Small molecules in stool of infants without eczema, aged 3 weeks to 12 months, from a Singapore birth cohort

Stool was collected at 3 weeks and at 3, 6 and 12 months from infants in a Singaporean mother-offspring cohort who did not develop eczema by age three, and served as controls for infants with atopic eczema. Freeze-dried stool was extracted with methanol–water, and the extracts were derivatized to trimethylsilyl compounds and profiled by gas chromatography–time-of-flight mass spectrometry. Identities are putative, assigned by matching spectra and retention indices to libraries. Infant stool reflects both the diet, which is mostly milk early on, and the metabolism of the gut microbiota as it matures over the first year.

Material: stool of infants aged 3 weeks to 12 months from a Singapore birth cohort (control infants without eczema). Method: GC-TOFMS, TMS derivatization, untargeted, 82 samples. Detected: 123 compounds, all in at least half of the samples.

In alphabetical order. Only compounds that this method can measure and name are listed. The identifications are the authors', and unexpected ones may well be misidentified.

1-O-Hexadecylglycerol
2,4-Dihydroxybutanoic acid
2-Deoxy-scyllo-inosose
2-Deoxygalactose
2-Hydroxy-3-methylbut-2-enoic acid
2-Hydroxy-3-methylvaleric acid
2-Hydroxyadipic acid
2-Hydroxybutyric acid
2-Hydroxyglutaric acid
2-Hydroxyisocaproic acid
2-Hydroxyisovaleric acid
2-Hydroxypyridine
2-Piperidinone
3,4,5-Trihydroxypentanoic acid
3,4-Dihydroxybutanoic acid (tentative)
3,4-Dihydroxyphenylpropionic acid
3-Amino-1,2-propanediol
3-Deoxyhexitol
3-Hydroxy-3-phenylpropionic acid
3-Hydroxybutyric acid
3-Hydroxypropionic acid
3-Methyl-2-oxovaleric acid
4-Aminobutyric acid
4-Dimethylaminobutyric acid
4-Guanidinobutyric acid
4-Hydroxybenzoic acid
4-Hydroxybutyric acid
4-Hydroxycyclohexanecarboxylic acid
4-Hydroxypyridine
4-Hydroxyvaleric acid
5-Aminovaleric acid
5-Hydroxyvaleric acid
6-Deoxygalactose
6-Deoxyglucose
Alanine
alpha-Tocopherol
Arabinofuranose
Arabitol
Benzoic acid
beta-Alanine
Cadaverine
Cholesterol
cis-Vaccenic acid
Citramalic acid
Cyclohexanecarboxylic acid
Cytosine
Decanoic acid
Deoxypentitol
Dodecanoic acid
Dopamine
Elaidic acid
Erythritol
Erythrose
Fructose
Fucose
Fumaric acid
Fumaric acid or Maleic acid
Galactose
Galacturonic acid
Gluconic acid
Glucose
Glutaric acid
Glyceraldehyde
Glyceric acid
Glycerol
Glycine
Glycolic acid
Glycyl-proline
Homoserine
Hydroxypyruvic acid
Indole-3-propionic acid
Indolelactic acid
Lactic acid
Lactose
Linoleic acid
Lysine
Malonic acid
Mannose
Melibiose
Methyl galactopyranoside
Methyl linoleate
Methyl oleate
MG 12:0
MG 16:0
MG 18:1
myo-Inositol
Myristic acid
N-Acetylgalactosamine
N-Acetylmannosamine
N-Acetylputrescine
Nicotinic acid
Octanoic acid
Oleic acid
Ornithine
Palmitelaidic acid
Palmitic acid
Pantothenic acid
Pentadecanoic acid
Phenylacetic acid
Pinitol
Pipecolic acid
Putrescine
Pyroglutamic acid
Pyruvic acid
Quinic acid
Ribitol
Ribonic acid
Ribonic acid gamma-lactone
Ribose
Sebacic acid
Sedoheptulose
Serotonin
Stearic acid
Succinic acid
Threitol
Threonic acid
Threonine
Thymine
Tryptamine
Tyramine
Tyrosine
Uracil
Xylose

The list mixes milk-derived sugars such as lactose and fucose with products of bacterial fermentation and amino acid breakdown, including lactic and succinic acids, cadaverine, putrescine, 5-aminovaleric acid, indole-3-propionic acid and branched-chain 2-hydroxy acids. Several plant-derived compounds such as quinic acid and pinitol likely reflect solid foods introduced later in the first year. Samples span ages from 3 weeks to 12 months, a period when diet and the microbiota change greatly. The 82 samples are repeat collections at up to four ages from about 30 control infants, not independent individuals.